**Proteome of Methanococcus maripaludis S2 grown alone (rows 1–207 of 1656)**

Methanococcus maripaludis is a mesophilic marine methanogenic archaeon that reduces carbon dioxide to methane using hydrogen or formate. Here it was grown anaerobically at 37 °C without a partner, as the monoculture reference for syntrophic cocultures with Desulfovibrio vulgaris. Stationary-phase cells were lysed by sonication and digested as whole lysates.

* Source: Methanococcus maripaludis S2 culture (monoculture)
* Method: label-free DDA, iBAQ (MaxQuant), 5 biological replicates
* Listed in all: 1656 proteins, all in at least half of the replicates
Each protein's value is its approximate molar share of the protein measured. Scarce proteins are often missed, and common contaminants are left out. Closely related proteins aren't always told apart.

gene,accession,protein name,matched species,amount (ppm)
HMmA,Q6M085,Archaeal histone A,Methanococcus maripaludis,62000
HMmB,Q6LXK3,Archaeal histone B,Methanococcus maripaludis,31000
slp,Q6M088,S-layer protein,Methanococcus maripaludis,28000
MMP0076,Q6M142,TRAM domain-containing protein,Methanococcus maripaludis,23000
mcrG,Q6LWZ6,Methyl-coenzyme M reductase subunit gamma,Methanococcus maripaludis,21000
mcrA,Q6LWZ5,Methyl-coenzyme M reductase subunit alpha,Methanococcus maripaludis,19000
mcrB,Q6LWZ9,Methyl-coenzyme M reductase subunit beta,Methanococcus maripaludis,16000
rpl31e,Q6M155,Large ribosomal subunit protein eL31,Methanococcus maripaludis,16000
mtrH,Q6LWY7,Tetrahydromethanopterin S-methyltransferase subunit H,Methanococcus maripaludis,16000
tuf,Q6LXI1,Elongation factor 1-alpha,Methanococcus maripaludis,16000
mer,Q6M159,"5,10-methylenetetrahydromethanopterin reductase",Methanococcus maripaludis,14000
rps27e,Q6LWK1,30S ribosomal protein S27e,Methanococcus maripaludis,14000
rps28e,Q6LZI8,Small ribosomal subunit protein eS28,Methanococcus maripaludis,14000
rpl39e,Q6M0V9,Large ribosomal subunit protein eL39,Methanococcus maripaludis,13000
mtd,Q6M099,F420-dependent methylenetetrahydromethanopterin dehydrogenase,Methanococcus maripaludis,11000
hsp60,Q6LX38,"Chaperonin GroEL (Thermosome, HSP60 family)",Methanococcus maripaludis,11000
rpl19e,Q6LXD5,50S ribosomal protein L19e,Methanococcus maripaludis,11000
rps8e,P61300,Small ribosomal subunit protein eS8,Methanococcus maripaludis,9800
adkA,Q6LYG0,Adenylate kinase,Methanococcus maripaludis,8900
rps19e,Q6M0W2,30S ribosomal protein S19e,Methanococcus maripaludis,8600
rps2,Q6LZG2,Small ribosomal subunit protein uS2,Methanococcus maripaludis,8500
rpl3,Q6LX10,Large ribosomal subunit protein uL3,Methanococcus maripaludis,8200
rpl29,Q6LXE6,Large ribosomal subunit protein uL29,Methanococcus maripaludis,7300
rpl22,P62649,Large ribosomal subunit protein uL22,Methanococcus maripaludis,7300
rps15,Q6LWX5,Small ribosomal subunit protein uS15,Methanococcus maripaludis,7300
rps4,Q6LXN0,Small ribosomal subunit protein uS4,Methanococcus maripaludis,7200
rpl32e,Q6LXD6,Large ribosomal subunit protein eL32,Methanococcus maripaludis,6900
slyD,Q6LZQ2,Peptidyl-prolyl cis-trans isomerase,Methanococcus maripaludis,6800
rpl13,Q6LXM6,Large ribosomal subunit protein uL13,Methanococcus maripaludis,6800
mtrG,Q6LWY8,Tetrahydromethanopterin S-methyltransferase subunit G,Methanococcus maripaludis,6700
rpl18e,Q6LXM7,Large ribosomal subunit protein eL18,Methanococcus maripaludis,6600
rps7,Q6LXI3,Small ribosomal subunit protein uS7,Methanococcus maripaludis,6200
rpl15e,P61370,Large ribosomal subunit protein eL15,Methanococcus maripaludis,6200
rps17e,Q6LZP7,Small ribosomal subunit protein eS17,Methanococcus maripaludis,6200
glnA,O59648,Glutamine synthetase,Methanococcus maripaludis,6200
rpl37ae,Q6M0M1,Large ribosomal subunit protein eL43,Methanococcus maripaludis,5900
mtrA,Q6LWZ0,Tetrahydromethanopterin S-methyltransferase subunit A,Methanococcus maripaludis,5900
rpl4,P60846,Large ribosomal subunit protein uL4,Methanococcus maripaludis,5900
rpl5,Q6LXE0,Large ribosomal subunit protein uL5,Methanococcus maripaludis,5800
rps8,Q6LXD8,Small ribosomal subunit protein uS8,Methanococcus maripaludis,5800
rpl14,Q6LXE3,Large ribosomal subunit protein uL14,Methanococcus maripaludis,5700
rps19,Q6LX07,Small ribosomal subunit protein uS19,Methanococcus maripaludis,5700
vhuA,Q6LWL5,F420-non-reducing hydrogenase subunit alpha,Methanococcus maripaludis,5600
rps3ae,Q6LZG0,Small ribosomal subunit protein eS1,Methanococcus maripaludis,5600
MMP1646,Q6LWR1,Conserved hypothetical archaeal protein,Methanococcus maripaludis,5500
rps9,Q6LXM5,Small ribosomal subunit protein uS9,Methanococcus maripaludis,5400
rps4e,P62428,Small ribosomal subunit protein eS4,Methanococcus maripaludis,5300
rps24e,P61193,Small ribosomal subunit protein eS24,Methanococcus maripaludis,5300
rpl18a,Q6M157,Large ribosomal subunit protein eL20,Methanococcus maripaludis,5200
rps11,Q6LXM9,Small ribosomal subunit protein uS11,Methanococcus maripaludis,4900
rps12,Q6LXI4,Small ribosomal subunit protein uS12,Methanococcus maripaludis,4900
atpB,Q6LYE6,A-type ATP synthase subunit B,Methanococcus maripaludis,4800
fruB,Q6LXG6,Coenzyme F420-reducing hydrogenase subunit beta,Methanococcus maripaludis,4800
rps5,Q6LXD3,Small ribosomal subunit protein uS5,Methanococcus maripaludis,4700
asd,Q6LXG0,Aspartate-semialdehyde dehydrogenase,Methanococcus maripaludis,4600
eif5a,Q6LYN8,Translation initiation factor 5A,Methanococcus maripaludis,4600
rpl1,Q6M0L0,Large ribosomal subunit protein uL1,Methanococcus maripaludis,4600
rps6e,Q6LXY7,Small ribosomal subunit protein eS6,Methanococcus maripaludis,4500
rpl24,Q6LXE2,Large ribosomal subunit protein uL24,Methanococcus maripaludis,4500
rpl11,P62445,Large ribosomal subunit protein uL11,Methanococcus maripaludis,4400
atpA,Q6LYE7,A-type ATP synthase subunit A,Methanococcus maripaludis,4400
ftr,Q6LWU5,Formylmethanofuran--tetrahydromethanopterin formyltransferase,Methanococcus maripaludis,4300
rps10,Q6LXI0,Small ribosomal subunit protein uS10,Methanococcus maripaludis,4200
MMP0916,Q6LYS2,PRC domain-containing protein,Methanococcus maripaludis,4100
aroA',Q6LZE3,"2-amino-3,7-dideoxy-D-threo-hept-6-ulosonate synthase",Methanococcus maripaludis,4000
rps17,Q6LXE4,Small ribosomal subunit protein uS17,Methanococcus maripaludis,4000
rpl23,Q6LX09,Large ribosomal subunit protein uL23,Methanococcus maripaludis,3800
rpl6,Q6LXD7,Large ribosomal subunit protein uL6,Methanococcus maripaludis,3700
rpl10e,Q6LXR0,Large ribosomal subunit protein uL16,Methanococcus maripaludis,3700
rpl40e,P62026,Large ribosomal subunit protein eL40,Methanococcus maripaludis,3700
fruA,Q6LXG9,Coenzyme F420-reducing hydrogenase subunit alpha,Methanococcus maripaludis,3600
rpl2,Q6LX08,Large ribosomal subunit protein uL2,Methanococcus maripaludis,3500
rpl30,Q6LXD2,Large ribosomal subunit protein uL30,Methanococcus maripaludis,3500
rps27ae,Q6M029,Small ribosomal subunit protein eS31,Methanococcus maripaludis,3400
rpl10,Q6M0L1,Large ribosomal subunit protein uL10,Methanococcus maripaludis,3400
rpl14e,Q6LZK2,Large ribosomal subunit protein eL14,Methanococcus maripaludis,3200
pfdB,Q6M0M5,Prefoldin subunit beta,Methanococcus maripaludis,3200
ilvC,Q6LZH4,Ketol-acid reductoisomerase (NADP(+)),Methanococcus maripaludis,3100
atpE,Q6LYF0,A-type ATP synthase subunit E,Methanococcus maripaludis,3100
rps3,Q6LXE7,Small ribosomal subunit protein uS3,Methanococcus maripaludis,3100
rpl15,Q6LXD1,Large ribosomal subunit protein uL15,Methanococcus maripaludis,3000
vhuD,Q6LWL3,F420-non-reducing hydrogenase vhu iron-sulfur subunit D,Methanococcus maripaludis,3000
rpl21e,Q6M125,Large ribosomal subunit protein eL21,Methanococcus maripaludis,2900
nusA,Q6LXI5,Probable transcription termination protein NusA,Methanococcus maripaludis,2800
atpH,Q6LYF3,"A1A0 ATPase, subunit H",Methanococcus maripaludis,2700
rpl18,Q6LXD4,Large ribosomal subunit protein uL18,Methanococcus maripaludis,2700
MMP0176,Q6M0U2,CDC48 cell division cycle protein family member,Methanococcus maripaludis,2700
hdrC2,Q6LYD7,"H(2)/formate:CoB-CoM heterodisulfide,ferredoxin reductase subunit C2",Methanococcus maripaludis,2700
hmd,Q6M0Z1,"5,10-methenyltetrahydromethanopterin hydrogenase",Methanococcus maripaludis,2600
rpl7ae,P62426,Large ribosomal subunit protein eL8,Methanococcus maripaludis,2500
fusA,Q6LXI2,Elongation factor 2,Methanococcus maripaludis,2400
mch,Q6LY02,Methenyltetrahydromethanopterin cyclohydrolase,Methanococcus maripaludis,2400
MMP1212,Q6LXY2,Acetyl-CoA C-acetyltransferase,Methanococcus maripaludis,2400
MMP0157,Q6M0W1,DNA-binding protein MMP0157,Methanococcus maripaludis,2300
P1,Q6M0L2,50S ribosomal protein L12,Methanococcus maripaludis,2300
ftsZ,Q6LXB6,Cell division protein FtsZ,Methanococcus maripaludis,2300
MMP1211,Q6LXY3,Hydroxymethylglutaryl-CoA synthase,Methanococcus maripaludis,2300
atpD,Q6LYE5,A-type ATP synthase subunit D,Methanococcus maripaludis,2200
fwdC,P0CW43,Tungsten-containing formylmethanofuran dehydrogenase 2 subunit C,Methanococcus maripaludis,2200
glnB,Q6M151,Nitrogen regulatory protein P-II,Methanococcus maripaludis,2200
MMP1406,Q6LXE5,Protein translation factor SUI1 homolog,Methanococcus maripaludis,2100
rpl30e,Q6LXI6,Large ribosomal subunit protein eL30,Methanococcus maripaludis,2100
aspC,Q6M080,Aspartate aminotransferase,Methanococcus maripaludis,2100
MMP0407,Q6M064,Conserved hypothetical archaeal protein with 2 CBS domains,Methanococcus maripaludis,2100
or900,Q6LWY9,Tetrahydromethanopterin S-methyltransferase subunit A,Methanococcus maripaludis,2100
MMP0585,Q6LZN9,Universal stress protein (Usp),Methanococcus maripaludis,2000
fwdB,Q6LWL8,Tungsten-containing formylmethanofuran dehydrogenase 2 subunit B,Methanococcus maripaludis,2000
MMP1136,Q6LY55,Rubrerythrin,Methanococcus maripaludis,2000
hdrB2,Q6LYD8,"H(2)/formate:CoB-CoM heterodisulfide,ferredoxin reductase subunit B2",Methanococcus maripaludis,2000
MMP1047,Q6LYE4,DUF22 domain-containing protein,Methanococcus maripaludis,2000
MMP1135,Q6LY56,Flavodoxin:Beta-lactamase-like,Methanococcus maripaludis,2000
MMP1016,Q6LYH5,CBS domain-containing protein,Methanococcus maripaludis,2000
hdrA,Q6LWL2,"H(2)/formate:CoB-CoM heterodisulfide,ferredoxin reductase subunit A",Methanococcus maripaludis,2000
hsp20,Q6LZE5,Heat shock protein Hsp20,Methanococcus maripaludis,1900
mat,P0CW63,S-adenosylmethionine synthase,Methanococcus maripaludis,1900
gap,Q6M0E6,Glyceraldehyde-3-phosphate dehydrogenase,Methanococcus maripaludis,1900
MMP1188,Q6LY05,UPF0147 protein MMP1188,Methanococcus maripaludis,1900
cbiX,P61819,Sirohydrochlorin cobaltochelatase,Methanococcus maripaludis,1900
purC,Q6LZT3,Phosphoribosylaminoimidazole-succinocarboxamide synthase,Methanococcus maripaludis,1800
psmA,Q6M0L9,Proteasome subunit alpha,Methanococcus maripaludis,1800
atpF,Q6LYE8,A-type ATP synthase subunit F,Methanococcus maripaludis,1800
rps13,Q6LXN1,Small ribosomal subunit protein uS13,Methanococcus maripaludis,1800
rpl24e,P61123,Large ribosomal subunit protein eL24,Methanococcus maripaludis,1800
leuD,Q6M0Y2,3-isopropylmalate dehydratase small subunit,Methanococcus maripaludis,1800
ppsA,Q6LY97,Phosphoenolpyruvate synthase,Methanococcus maripaludis,1700
MMP0059,Q6M158,Conserved hypothetical archaeal protein,Methanococcus maripaludis,1700
ftsz2,Q6LX52,Cell division protein FtsZ,Methanococcus maripaludis,1700
fwdA,Q6LXU8,"Tungsten containing formylmethanofuran dehydrogenase, subunit A",Methanococcus maripaludis,1700
atpC,Q6LYE9,V-type ATP synthase subunit C,Methanococcus maripaludis,1700
argG,P61527,Argininosuccinate synthase,Methanococcus maripaludis,1600
pdxS,Q6M115,Pyridoxal 5'-phosphate synthase subunit PdxS,Methanococcus maripaludis,1600
fwdD,Q6LXU9,"Tungsten containing formylmethanofuran dehydrogenase, subunit D",Methanococcus maripaludis,1600
flaE,Q6LWN8,Flagella accessory protein E,Methanococcus maripaludis,1600
vhuG,Q6LWL4,F420-non-reducing hydrogenase subunit,Methanococcus maripaludis,1600
MMP1213,Q6LXY1,Transcriptional regulator,Methanococcus maripaludis,1500
MMP1251,Q6LXU6,CBS domain-containing protein,Methanococcus maripaludis,1500
purP,Q6LXH8,5-formaminoimidazole-4-carboxamide-1-(beta)-D-ribofuranosyl 5'-monophosphate synthetase,Methanococcus maripaludis,1400
thrC,Q6M0Y3,Threonine synthase,Methanococcus maripaludis,1400
MMP0716,Q6LZB3,Acetohydroxyacid synthase small subunit Related,Methanococcus maripaludis,1400
fbp,Q6M0F4,"Fructose-1,6-bisphosphate aldolase/phosphatase",Methanococcus maripaludis,1400
eif1a,Q6LZM1,Translation initiation factor 1A,Methanococcus maripaludis,1400
MMP1637,Q6LWR9,Conserved hypothetical archaeal protein,Methanococcus maripaludis,1400
DVU_2752,Q727V2,Rhodanese-like domain protein,Nitratidesulfovibrio vulgaris,1400
atpI,Q6LYF2,V-type ATP synthase subunit I,Methanococcus maripaludis,1300
rpl34e,Q6LZK0,Large ribosomal subunit protein eL34,Methanococcus maripaludis,1300
MMP0248,Q6M0M2,DNA-directed RNA polymerase related protein,Methanococcus maripaludis,1300
MMP0440,Q6M032,DNA-directed RNA polymerase subunit E,Methanococcus maripaludis,1300
fwdF,Q6LXV1,"Tungsten containing formylmethanofuran dehydrogenase, subunit F",Methanococcus maripaludis,1300
leuB,Q6LZT4,3-isopropylmalate dehydrogenase,Methanococcus maripaludis,1300
MMP0736,Q6LZ93,Conserved hypothetical archaeal protein,Methanococcus maripaludis,1300
MMP1586,Q6LWW8,Conserved hypothetical archaeal protein,Methanococcus maripaludis,1200
MMP1035,Q6LYF6,NfeD domain-containing protein,Methanococcus maripaludis,1200
fruG,Q6LXG7,Coenzyme F420-reducing hydrogenase subunit gamma,Methanococcus maripaludis,1200
serS,O30520,Type-2 serine--tRNA ligase,Methanococcus maripaludis,1200
nac,Q6M0I0,Nascent polypeptide-associated complex protein,Methanococcus maripaludis,1200
ald,Q6LX40,Alanine dehydrogenase,Methanococcus maripaludis,1200
mcrD,Q6LWZ8,"Methyl-coenzyme M reductase I, protein D",Methanococcus maripaludis,1200
eno,Q6M075,Enolase,Methanococcus maripaludis,1200
fdhC,Q6LXP8,Formate transporter,Methanococcus maripaludis,1200
flaD,Q6LWN9,Flagella accessory protein D,Methanococcus maripaludis,1200
ppiB,Q6LY62,Peptidylprolyl isomerase,Methanococcus maripaludis,1100
ahcY,Q6LYR8,S-inosyl-L-homocysteine hydrolase,Methanococcus maripaludis,1100
MMP0633,Q6LZJ4,Rubrerythrin,Methanococcus maripaludis,1100
arsA,Q6M0V5,Putative arsenical pump-driving ATPase,Methanococcus maripaludis,1100
flaB1,Q6LWP3,Flagellin,Methanococcus maripaludis,1100
MMP0155,Q6M0W3,CRM domain-containing protein,Methanococcus maripaludis,1100
leuC,Q6LY44,3-isopropylmalate dehydratase large subunit,Methanococcus maripaludis,1100
purA,Q6LXC0,Adenylosuccinate synthetase,Methanococcus maripaludis,1100
MMP1643,Q6LWR4,Cell division protein SepF,Methanococcus maripaludis,1000
mtrB,Q6LWZ1,Tetrahydromethanopterin S-methyltransferase subunit B,Methanococcus maripaludis,1000
eif2b,Q6M0H3,Translation initiation factor 2 subunit beta,Methanococcus maripaludis,980
MMP1168,Q6LY25,ABC transporter ATP-binding protein,Methanococcus maripaludis,980
ribH,P61730,"6,7-dimethyl-8-ribityllumazine synthase",Methanococcus maripaludis,960
MMP0091,Q6M127,Conserved hypothetical archaeal protein,Methanococcus maripaludis,960
MMP1615,Q6LWU1,FeS_assembly_P domain-containing protein,Methanococcus maripaludis,950
MMP0082,Q6M136,Glutamate synthase large subunit archaeal subunit 3,Methanococcus maripaludis,940
thrS,Q6M057,Threonine--tRNA ligase,Methanococcus maripaludis,920
porA,Q6LX47,Pyruvate oxidoreductase (Synthase) subunit alpha,Methanococcus maripaludis,920
MMP1169,Q6LY24,SUF system FeS cluster assembly SufBD core domain-containing protein,Methanococcus maripaludis,920
MMP0083,Q6M135,Conserved archaeal protein,Methanococcus maripaludis,920
MMP1498,Q6LX54,Uncharacterized protein,Methanococcus maripaludis,910
MMP0272,Q6M0J8,ABC transporter ATPase subunit,Methanococcus maripaludis,910
tal,Q6LXP1,Probable transaldolase,Methanococcus maripaludis,890
MMP0388,Q6M083,Digeranylgeranylglycerophospholipid reductase,Methanococcus maripaludis,880
rpoB1,Q6LXI9,DNA-directed RNA polymerase subunit beta,Methanococcus maripaludis,880
cheY,Q6LYQ5,Chemotaxis protein CheY,Methanococcus maripaludis,870
MMP0025,Q6M192,Heavy metal-binding domain-containing protein,Methanococcus maripaludis,860
dapB,Q6LYR5,4-hydroxy-tetrahydrodipicolinate reductase,Methanococcus maripaludis,850
thiM,Q6LY53,Hydroxyethylthiazole kinase,Methanococcus maripaludis,850
MMP1533,Q6LX20,Conserved hypothetical Archael protein,Methanococcus maripaludis,840
argF,Q6LZS1,Ornithine carbamoyltransferase,Methanococcus maripaludis,840
aspS,Q6LWU0,Aspartate--tRNA(Asp/Asn) ligase,Methanococcus maripaludis,810
pyrH,Q6M086,Uridylate kinase,Methanococcus maripaludis,810
rpoA1,Q6LXI8,DNA-directed RNA polymerase subunit,Methanococcus maripaludis,800
ef1b,Q6LXF0,Elongation factor 1-beta,Methanococcus maripaludis,790
rpl44e,Q6LWK0,50S ribosomal protein L44e,Methanococcus maripaludis,780
MMP0704,Q6LZC5,Iron-sulfur cluster carrier protein,Methanococcus maripaludis,780
psmB,Q6LZD4,Proteasome subunit beta,Methanococcus maripaludis,770
rpoK,Q6LXM3,"DNA-directed RNA polymerase, subunit K",Methanococcus maripaludis,770
MMP0961,Q6LYM9,DUF2193 domain-containing protein,Methanococcus maripaludis,770
MMP1156,Q6LY37,CMD domain-containing protein,Methanococcus maripaludis,760
aroB',Q6M1B0,3-dehydroquinate synthase,Methanococcus maripaludis,760
porB,Q6LX48,Pyruvate oxidoreductase (Synthase) subunit beta,Methanococcus maripaludis,750
atwA,Q6LZK7,"Methyl coenzyme M reductase, component A2",Methanococcus maripaludis,750
dnaG,Q6LXR3,DNA primase DnaG,Methanococcus maripaludis,750
dapA,Q6LZP8,4-hydroxy-tetrahydrodipicolinate synthase,Methanococcus maripaludis,750
aIF2,Q6LWK2,"Translation initiation factor aIF-2, subunit alpha",Methanococcus maripaludis,720

Archaeal histones A and B lead the list, followed by the S-layer protein and the three subunits of methyl-coenzyme M reductase, which catalyses the final methane-forming step. Many ribosomal proteins, including archaeal-specific ones, and the methyl-transfer enzymes Mer, Mtd and the Mtr subunits are also among the most abundant.